## 5573217, 40S ribosomal protein S12, Aedes aegypti

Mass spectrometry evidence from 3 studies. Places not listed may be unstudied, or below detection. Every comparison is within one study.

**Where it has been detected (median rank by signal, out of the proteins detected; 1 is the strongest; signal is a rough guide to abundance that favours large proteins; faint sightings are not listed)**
  Aag-2 cells — no. 85 of 1400 (1 study)
  larva — no. 72 of 860 (1 study)
  Aag-2 cells (Aedes aegypti with Chikungunya virus) — no. 120 of 1300 (1 study)
  adult female — no. 110 of 450 (1 study)
  embryo (Aedes aegypti with Wolbachia pipientis) — no. 440 of 1000 (1 study)
  testis (Aedes aegypti with Wolbachia pipientis) — no. 680 of 2400 (1 study)